# DDX59 (Probable ATP-dependent RNA helicase DDX59), Homo sapiens

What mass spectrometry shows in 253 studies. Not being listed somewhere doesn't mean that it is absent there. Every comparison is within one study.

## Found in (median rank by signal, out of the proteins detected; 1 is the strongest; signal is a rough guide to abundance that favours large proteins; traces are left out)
AsPC-1 cells [no. 980 of 4000 (1 study)]
patient-derived tumoroids [no. 1300 of 6600 (1 study)]
RC-K8 cells [no. 1500 of 7800 (1 study)]
NCI-H660 cells [no. 1800 of 9500 (1 study)]
iPSC-derived astrocytes (Homo sapiens with JC polyomavirus) [no. 1700 of 7600 (1 study)]
NCI-H929 cells [no. 2000 of 8500 (1 study)]
Purkinje cells [no. 1400 of 3400 (1 study)]
CD8+ CAR-T cells [no. 1900 of 6400 (1 study)]
OCI-Ly1 cells [no. 2400 of 7900 (1 study)]
diffuse intrinsic pontine glioma cells [no. 1900 of 4100 (1 study)]
mesenchymal stem cells [no. 2500 of 6300 (1 study)]
cervical squamous cell carcinoma cells [no. 2500 of 6300 (1 study)]
NB1 cells [no. 2900 of 8300 (2 studies, 2000 to 3900)]
JJN-3 cells [no. 3000 of 8400 (1 study)]
KCNR cells [no. 3100 of 8700 (1 study)]
trophectoderm-like cells [no. 3200 of 8600 (1 study)]
MM.1S cells [no. 2800 of 6800 (5 studies, 1200 to 3600)]
KBM-7 cells [no. 3100 of 7500 (1 study)]
mammary epithelial and breast cancer cell lines [no. 2400 of 4300 (1 study)]
SKM-1 cells [no. 2800 of 6000 (1 study)]
cancer cell lines [no. 3100 of 7300 (1 study)]
MD55A3 cells [no. 3200 of 7700 (1 study)]
HMy2.C1R cells [no. 3200 of 7700 (1 study)]
cultured cancer cells [no. 3400 of 8300 (1 study)]
MEL202 R625G-DEG cells [no. 3300 of 7900 (1 study)]
Jurkat cells [no. 3300 of 7500 (8 studies, middle half 2700 to 4200)]
OCI-AML3 cells [no. 2800 of 5200 (2 studies, 2700 to 2800)]
THP-1 macrophages [no. 3200 of 7100 (1 study)]
SK-BR-3 cells [no. 2900 of 5600 (1 study)]
AML cells [no. 3100 of 6200 (2 studies, 1800 to 4300)]
MV4-11 cells [no. 3400 of 7400 (3 studies, 2600 to 5800)]
A549 cells (Homo sapiens with Simian adenovirus Y25 with Severe acute respiratory syndrome coronavirus 2) [no. 3100 of 6400 (1 study)]
1321N1 cells [no. 4100 of 11000 (1 study)]
22Rv1 cells [no. 3200 of 6300 (4 studies, 2800 to 4000)]
OPM-2 cells [no. 3600 of 8100 (1 study)]
SK-MEL-28 cells [no. 4100 of 11000 (1 study)]
cultured breast cell line [no. 3300 of 6900 (1 study)]
HFFF-TERT fibroblasts (Homo sapiens with Human betaherpesvirus 5) [no. 3500 of 7800 (1 study)]
lymphoma cell lines [no. 3800 of 9100 (1 study)]
NCI-H1568 cells [no. 3400 of 7200 (1 study)]
LNCaP AI cells [no. 3300 of 6700 (1 study)]
SK-N-BE(2) cells [no. 3400 of 6800 (2 studies, 2900 to 3800)]
OCI-AML5 cells [no. 3100 of 5900 (1 study)]
LP-1 cells [no. 3700 of 8100 (1 study)]
MIA PaCa-2 cells [no. 3500 of 7000 (1 study)]
THP-1 macrophages (Homo sapiens with Vaccinia virus) [no. 3600 of 7200 (1 study)]
mammary xenograft tumor (Homo sapiens with Mus musculus) [no. 3800 of 8100 (1 study)]
LM3 cells [no. 3100 of 5300 (1 study)]
HCT116 cells [no. 4000 of 8700 (5 studies, 2700 to 4500)]
A2780 cells [no. 3800 of 7600 (2 studies, 3200 to 4300)]
HEK293T cells [no. 3700 of 7300 (16 studies, middle half 3100 to 4600)]
A375 cells [no. 3500 of 6500 (8 studies, middle half 2900 to 3700)]
breast tumor [no. 2800 of 4100 (1 study)]
prostate cancer organoids [no. 3700 of 7100 (1 study)]
EOL-1 cells [no. 3400 of 5900 (1 study)]
SK-MEL-147 cells [no. 4000 of 8000 (1 study)]
Huh7 cells (Homo sapiens with SARS coronavirus) [no. 3600 of 6500 (1 study)]
MDA-MB-468 cells [no. 3700 of 6700 (3 studies, 3200 to 4100)]
K029A cells [no. 3600 of 6600 (1 study)]
MFM223 and MDA-MB-231 cells [no. 3700 of 6900 (1 study)]
HEL92.1.7 cells [no. 3400 of 5800 (1 study)]
OCI-AML2 cells [no. 3500 of 6100 (1 study)]
MAST109 cells [no. 4200 of 8700 (1 study)]
NCI-H2030 cells [no. 3600 of 6200 (1 study)]
HEK293 Flp-In cells [no. 4200 of 8400 (1 study)]
MDA-MB-231-LM2 cells [no. 3400 of 5600 (1 study)]
T-ALL cells [no. 4000 of 7500 (1 study)]
T47D cells [no. 3400 of 5600 (3 studies, 2900 to 4600)]
NCI-H292 cells [no. 3500 of 6000 (1 study)]
prostate cancer cells [no. 4500 of 9600 (1 study)]
urothelial cells (Homo sapiens with BK polyomavirus) [no. 4000 of 7500 (1 study)]
melanoma cells [no. 4000 of 7400 (1 study)]
A549-ACE2 cells (Homo sapiens with Severe acute respiratory syndrome coronavirus 2) [no. 3700 of 6300 (1 study)]
urothelial cells [no. 4000 of 7500 (1 study)]
colorectal tumor [no. 4600 of 10000 (1 study)]
SIG-M5 cells [no. 3500 of 5800 (1 study)]
A549-hACE2 cells (Homo sapiens with Severe acute respiratory syndrome coronavirus 2) [no. 3800 of 6700 (1 study)]
MCF10A cells [no. 4000 of 7300 (4 studies, 2900 to 5300)]
HEK293 cells [no. 4000 of 7200 (18 studies, middle half 3500 to 4800)]
UT-7 cells [no. 3600 of 5900 (1 study)]
pancreatic islets [no. 3200 of 4700 (1 study)]
A549-ACE2 cells [no. 3700 of 6300 (1 study)]
ML-2 cells [no. 3600 of 5800 (1 study)]
A549-hACE2 cells [no. 3900 of 6700 (1 study)]
MCF-7 cells [no. 4100 of 7400 (13 studies, middle half 3100 to 4600)]
K562 cells [no. 4100 of 7400 (10 studies, middle half 3900 to 4400)]
NT2-D1 cells [no. 3300 of 4800 (1 study)]
RS4;11 cells [no. 3700 of 5800 (1 study)]
KG-1 cells [no. 3800 of 6000 (1 study)]
embryonic stem cells [no. 4600 of 9000 (3 studies, 4200 to 5200)]
NB4 cells [no. 3800 of 6000 (1 study)]
THP-1 cells [no. 3800 of 6100 (3 studies, 3800 to 4200)]
HepG2 cells [no. 4400 of 8000 (8 studies, middle half 3600 to 4800)]
Flp-In 293 cells [no. 4300 of 7700 (1 study)]
HaCaT cells (Homo sapiens with Human alphaherpesvirus 1) [no. 4000 of 6600 (1 study)]
Huh7 cells [no. 4400 of 8200 (3 studies, 3700 to 5000)]
glioblastoma cells [no. 4600 of 8700 (2 studies, 3800 to 5400)]
A375R cells [no. 3700 of 5600 (1 study)]
SET-2 cells [no. 3800 of 5900 (1 study)]
SH-SY5Y cells [no. 4400 of 8000 (10 studies, middle half 3300 to 4800)]
DAOY cells [no. 4200 of 7000 (1 study)]
H460 cells [no. 4000 of 6500 (1 study)]
U2OS cells [no. 4400 of 7600 (3 studies, 3800 to 5300)]
LS1034 cells [no. 4400 of 7900 (1 study)]
HT-1080 cells [no. 4600 of 8500 (2 studies, 4200 to 5100)]
SD-1 cells [no. 3800 of 5700 (1 study)]
SCaBER cells [no. 3700 of 5400 (1 study)]
BT-474 cells [no. 3900 of 6100 (3 studies, 3900 to 6300)]
2-cell embryo [no. 3900 of 6100 (1 study)]
LNCaP cells [no. 4100 of 6600 (3 studies, 2600 to 4400)]
RKO cells [no. 4100 of 6700 (2 studies, 3800 to 4500)]
MOLM-13 cells [no. 4400 of 7600 (2 studies, 3600 to 5300)]
D283 Med cells [no. 5000 of 9600 (1 study)]
SK-MEL-2 cells [no. 4600 of 8000 (1 study)]
Hs 578T cells [no. 3800 of 5500 (1 study)]
glioma stem cells [no. 4800 of 8500 (2 studies, 4700 to 4900)]
LM2 cells [no. 4400 of 7400 (1 study)]
MDA-MB-231 cells [no. 4500 of 7500 (4 studies, 3600 to 5800)]
Mast97 cells [no. 4900 of 8700 (1 study)]
embryoid bodies [no. 5100 of 9500 (1 study)]
OV81.2 cells [no. 4400 of 7200 (1 study)]
MM6 cells [no. 4000 of 5900 (1 study)]
Merkel cell carcinoma xenograft tumor (Homo sapiens with Mus musculus) [no. 5400 of 11000 (1 study)]
PL-21 cells [no. 4000 of 5700 (1 study)]
medulloblastoma [no. 4600 of 7700 (2 studies, 4000 to 5200)]
U937 cells [no. 4500 of 7300 (1 study)]
Hep3B2.1-7 cells [no. 4300 of 6600 (1 study)]
induced pluripotent stem cells [no. 4700 of 7900 (7 studies, 3300 to 5100)]
TT cells [no. 4800 of 8100 (1 study)]
QBI-293 cells [no. 4400 of 7000 (1 study)]
iPSC-derived dopaminergic neurons [no. 5000 of 8800 (1 study)]
ovarian tumor [no. 5100 of 8900 (1 study)]
brain [no. 4300 of 6300 (1 study)]
iPSC-derived midbrain progenitor cells [no. 4400 of 6700 (1 study)]
IMR-90 cells [no. 4700 of 7500 (1 study)]
BT-20 cells [no. 4900 of 8100 (1 study)]
NALM-6 cells [no. 4900 of 8100 (1 study)]
A549 cells [no. 4800 of 7700 (10 studies, middle half 4100 to 5000)]
Flp-In T-REx 293 cells [no. 5000 of 8300 (1 study)]
SW620 cells [no. 4400 of 6500 (1 study)]
colorectal cancer organoids [no. 4400 of 6400 (1 study)]
BT-549 cells [no. 4600 of 7000 (3 studies, 2700 to 4700)]
Huh7 cells (Homo sapiens with MERS coronavirus) [no. 4600 of 6900 (1 study)]
A431 cells [no. 4900 of 7900 (1 study)]
BLM cells [no. 4900 of 7700 (1 study)]
PC-3 cells [no. 4900 of 7600 (3 studies, 4000 to 5100)]
leukemic stem/progenitor cells [no. 4900 of 7800 (1 study)]
iPSC-derived endothelial cells [no. 4600 of 6700 (1 study)]
NCI-H1975 cells [no. 5000 of 7900 (1 study)]
WM239A cells [no. 4800 of 7200 (1 study)]
KYSE-270 cells [no. 5100 of 8300 (1 study)]
renal proximal tubular epithelial cells [no. 4900 of 7500 (1 study)]
iPSC-derived cardiomyocytes [no. 5300 of 8600 (2 studies, 4100 to 6400)]
HT-29 cells [no. 5200 of 8300 (2 studies, 4800 to 5500)]
SU.86.86 cells [no. 5100 of 7900 (1 study)]
medulloblastoma tumor [no. 5200 of 8300 (1 study)]
articular chondrocytes [no. 4900 of 7200 (1 study)]
renal proximal tubular epithelial cells (Homo sapiens with BK polyomavirus) [no. 5000 of 7500 (1 study)]
HaCaT cells [no. 5300 of 8400 (3 studies, 3900 to 6100)]
Calu-3 cells (Homo sapiens with Severe acute respiratory syndrome coronavirus 2) [no. 5000 of 7500 (2 studies, 4900 to 5200)]
HAP1 cells [no. 5100 of 7600 (5 studies, 3900 to 5700)]
MCF7 and T47D cells [no. 5000 of 7400 (1 study)]
PSN1 cells [no. 5600 of 8900 (1 study)]
foreskin fibroblasts [no. 5100 of 7200 (1 study)]
GAMG cells [no. 5100 of 7400 (1 study)]
MEG-01 cells [no. 5100 of 7400 (1 study)]
PANC-1 cells [no. 5500 of 8500 (2 studies, 5300 to 5700)]
T-REx-293 cells [no. 5700 of 8900 (1 study)]
A-498 cells [no. 5200 of 7400 (1 study)]
COR-L24 cells [no. 5600 of 8500 (1 study)]
mobilized peripheral blood CD34+ cells [no. 5500 of 8300 (1 study)]
LPS141 cells [no. 5500 of 8200 (1 study)]
cerebral organoids [no. 5400 of 7800 (1 study)]
iPSC-derived macrophages [no. 6000 of 9100 (1 study)]
LS180 cells [no. 6600 of 11000 (1 study)]
lung [no. 6700 of 9800 (2 studies, 6100 to 7400)]

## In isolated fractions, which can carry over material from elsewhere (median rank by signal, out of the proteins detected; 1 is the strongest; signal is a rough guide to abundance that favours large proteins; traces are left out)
naive pluripotent stem cells, chromatin [no. 680 of 5600 (1 study)]
virions (Zaire ebolavirus with Homo sapiens) [no. 690 of 3300 (1 study)]
IMR-90 cells, insoluble fraction [no. 1600 of 7300 (1 study)]

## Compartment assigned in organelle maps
nucleus [U2OS cells, NCI-H1568 cells, NCI-H1975 cells, NCI-H2009 cells, Flp-In 293 cells, CFBE41o- cells]

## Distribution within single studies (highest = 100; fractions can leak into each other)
SK-BR-3 cells 100, HCC1569 cells 99, LCC2 cells 94, HCC70 cells 86, down to HCC1937 cells 55
OCI-AML3 cells 100, SKM-1 cells 99, OCI-AML5 cells 72, MV4-11 cells 62, down to KG-1a cells 25
A375 cells 100, RPMI-7951 cells 54, SH-4 cells 53, G-361 cells 45, down to SK-MEL-3 cells 42
induced pluripotent stem cells 100, iPSC-derived endothelial cells 51, HUVEC 25
HEK293T cells 100, HCT116 cells 52, RPE1 cells 44, U2OS cells 28
SNU-387 cells 100, HLE cells 49, HLF cells 47, HuH-1 cells 26, down to SNU-182 cells 9
SK-MEL-147 cells 100, Jurkat cells 95, NCI-H2030 cells 92, SK-MEL-2 cells 74, down to LPS141 cells 43
SNU-387 cells 100, HLE cells 49, HLF cells 47, HuH-1 cells 26, down to PH5CM-LTb1 cells 2

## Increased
Torin vs DMSO, in cultured human cells (FamC set): 1.4x (n=4)
PHD2 and GSTP1 double knockout vs control, in human HT29 colorectal cancer cells: 1.5x (n=3)
iPSC 201B7 vs parental dermal fibroblasts, in human induced pluripotent stem cells 201B7 vs human dermal fibroblasts HDF1388 in culture: 2.4x (n=3)
lymphocyte-rich hepatocellular carcinoma vs adjacent normal tissue, in formalin-fixed paraffin-embedded liver tissue from patients with hepatocellular carcinoma: 3.8x (n=13)
STARD7 shRNA knockdown vs control shRNA, in human MCF7 breast cancer cells: 2.2x (n=3)
5 uM brequinar (7 days) vs DMSO, in human PaTu-8902 pancreatic cancer cells: 2.1x (n=3)
retinoic acid (7 days) vs vehicle, in human SH-SY5Y neuroblastoma cells: 2.7x (n=3)

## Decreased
6 Gy irradiation (48 h) vs untreated, in PBRM1 knockout cells, in human 1BR3-hTERT immortalized fibroblasts: 1.7x (n=2)
long-term zinc treatment vs untreated, in human 22Rv1 prostate cancer cells: 1.7x (n=3)
RTCB knockout vs non-targeting control, both pre-treated with interferon alpha, in human A549 lung adenocarcinoma cells pre-treated with interferon alpha: quantified only in NTC control (n=4)
cortical organoids (IDMA medium) vs undifferentiated iPSCs, in 10-week cortical organoids differentiated from human induced pluripotent stem cells vs human induced pluripotent stem cells (UCLiOO017-A-1 line): quantified only in iPSC (n=3)
5 µM FRB44 vs untreated, in patient-derived GNS166 glioma stem cells cultured as adherent neural stem cell cultures: 2.5x (n=4)
5 µM FRB56 vs untreated, in patient-derived GNS166 glioma stem cells cultured as adherent neural stem cell cultures: 2.3x (n=4)
AAV5 triple transfection (72 h) vs mock transfection, in human FreeStyle 293-F (HEK293) suspension cells: 3.2x (n=3)
cPDS vs untreated, in human HEK293T cells: 1.7x (n=5)
cysteine-free medium vs complete medium (24 h), in human HEK293T cells: 2.1x (n=4)
ATG12 knockout vs wild type, in day-12 induced neurons derived from human H9 embryonic stem cells: 1.4x (n=3)
day 60 vs day 5 of maturation, wild type, in human iPSC-derived cardiomyocytes: quantified only in WT day 5 (n=3)
day 60 vs day 5 of maturation, cTnC D65A mutant, in human iPSC-derived cardiomyocytes: 29x (n=3)
iPSC-derived endothelial cells (day 21) vs undifferentiated iPSCs, in human iPSC-derived endothelial cells vs human induced pluripotent stem cells: 1.9x (n=3)
day 5 vs day 3 of doxycycline-induced NGN3 differentiation, in human NGN3-inducible iPSC-derived neurons (NGN3m line) differentiated in culture: quantified only in Day 3 (n=3)
day 9 of differentiation vs day 0 iPSCs, in human Ff-I01 iPSCs differentiated into hepatocyte-like cells in 2D culture: 1.5x (n=3)
day 11 of differentiation vs day 0 iPSCs, in human Ff-I01 iPSCs differentiated into hepatocyte-like cells in 2D culture: 1.9x (n=3)
day 13 of differentiation vs day 0 iPSCs, in human Ff-I01 iPSCs differentiated into hepatocyte-like cells in 2D culture: 2.5x (n=3)
day 17 of differentiation vs day 0 iPSCs, in human Ff-I01 iPSCs differentiated into hepatocyte-like cells in 2D culture: 4.5x (n=2)
day 21 of differentiation vs day 0 iPSCs, in human Ff-I01 iPSCs differentiated into hepatocyte-like cells in 2D culture: 2.5x (n=3)
LNCaP prostate cancer cells vs benign RWPE-1 cells, both in MEM, in human LNCaP prostate cancer cells vs human RWPE-1 benign prostate epithelial cells: 1.9x (n=3)
palbociclib (7 days) vs DMSO, in serum-containing medium, in human MDA-MB-231 breast cancer cells: 1.4x (n=2)
palbociclib (7 days) vs DMSO, serum-free medium for the last 24 h, in human MDA-MB-231 breast cancer cells: 1.4x (n=3)
MEK inhibitor (72 h) vs DMSO, in human high-grade serous ovarian cancer cells: quantified only in DMSO (n=3)
RMC-7977 (168 h) vs DMSO, in human PANC-1 pancreatic cancer cells: 1.5x (n=3)
PC3 prostate cancer cells vs benign RWPE-1 cells, both in MEM, in human PC3 prostate cancer cells vs human RWPE-1 benign prostate epithelial cells: 2.3x (n=3)
differentiation for 10 days vs undifferentiated, wild type, in human SH-SY5Y neuroblastoma cells: 1.9x (n=3)
PMA-differentiated M0 macrophages vs undifferentiated THP-1 monocytes, in PMA-differentiated human THP-1 macrophages vs human THP-1 cells: 1.6x (n=3)
TBXT-inhibiting DARPin D4 vs control DARPin E3_5, both with IGFBP3 knockout, in human UM-Chor1 chordoma cells expressing Cas9: 1.6x (n=3)

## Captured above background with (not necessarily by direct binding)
anti-IGF2BP3 pull-down vs control IgG, DMSO vehicle, in anti-IGF2BP3 or control IgG immunoprecipitates from human HCT116 cells: quantified only in IGF2BP3 DMSO (n=3)
anti-IGF2BP3 pull-down vs control IgG, tunicamycin, in anti-IGF2BP3 or control IgG immunoprecipitates from human HCT116 cells: quantified only in IGF2BP3 tunicamycin (n=3)
anti-IGF2BP3 pull-down with RNase wash vs control IgG, DMSO vehicle, in anti-IGF2BP3 or control IgG immunoprecipitates from human HCT116 cells: quantified only in IGF2BP3 DMSO RNase (n=3)

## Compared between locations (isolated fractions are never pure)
nucleus vs cytosol, resting cells, in Homo sapiens CD4+ T cells: 2.4x lower (n=3)
membrane/organelle fraction vs cytosol, resting cells, in Homo sapiens CD4+ T cells: 1.7x lower (n=3)
nuclear fraction vs cytoplasmic fraction, in Homo sapiens HEK293F cells: 2.5x higher (n=4)
HLE cells vs PH5CH hepatocytes, in Homo sapiens: 2.8x higher (n=3)
HUVECs vs iPSCs, in Homo sapiens: 4.1x lower (n=3)

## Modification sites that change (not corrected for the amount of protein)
S160 phosphorylation (Q5T1V6): 30 min anti-IgM stimulation vs unstimulated, both with DMSO solvent, in human BL-2 Burkitt lymphoma cells: 1.3x higher (n=2)
S160 phosphorylation (Q5T1V6): MRTX1257 (72 h) vs DMSO, in human NCI-H358 lung cancer cells: 1.4x lower (n=4)
S160 phosphorylation (Q5T1V6): 4 days vs 0 min of differentiation, in human pluripotent stem cells differentiating into cerebral organoids: 1.7x higher (n=4)
S160 phosphorylation (Q5T1V6): 8 days vs 0 min of differentiation, in human pluripotent stem cells differentiating into cerebral organoids: 1.6x higher (n=4)
S76 phosphorylation (Q5T1V6): 10% serum (10 min) vs untreated, in human cardiac myocytes (HCM) in culture: 16x lower (n=4)